**Equus caballus DSP (Desmoplakin)**

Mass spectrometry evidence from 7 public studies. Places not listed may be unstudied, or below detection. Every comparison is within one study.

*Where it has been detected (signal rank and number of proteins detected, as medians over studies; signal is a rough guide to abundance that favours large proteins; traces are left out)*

- yolk sac fluid	rank 89 of 660 (1 study)
- right ventricle	rank 430 of 4600 (1 study)
- right atrium	rank 780 of 3900 (2 studies, 440 to 1100)
- left ventricle	rank 810 of 3600 (2 studies, 480 to 1100)
- myofibroblasts	rank 1000 of 3200 (1 study)
- left atrium	rank 1200 of 3100 (3 studies, 360 to 1300)
- articular cartilage	rank 1300 of 3000 (1 study)
- deep digital flexor tendon	rank 1700 of 3900 (1 study)
- superficial digital flexor tendon	rank 2600 of 4600 (1 study)

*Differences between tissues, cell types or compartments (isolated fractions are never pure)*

- deep digital flexor tendon vs common digital extensor tendon — Equus caballus — 1.9x higher (n=19)